== rpsE, Small ribosomal subunit protein uS5, Deinococcus radiodurans ==

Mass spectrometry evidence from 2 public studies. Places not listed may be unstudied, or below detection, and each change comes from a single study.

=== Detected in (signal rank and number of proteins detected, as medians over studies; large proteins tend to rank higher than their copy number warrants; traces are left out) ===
cultured cells: #160 of 1300 (2 studies, 19 to 310)

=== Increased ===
Deinococcus radiodurans R1 cultures grown to exponential phase | 10 kGy ionizing radiation vs unirradiated, 2 h recovery | 2.2× (n=3)
Deinococcus radiodurans R1 cultures grown to exponential phase | 10 kGy ionizing radiation vs unirradiated, 4 h recovery | 2.3× (n=3)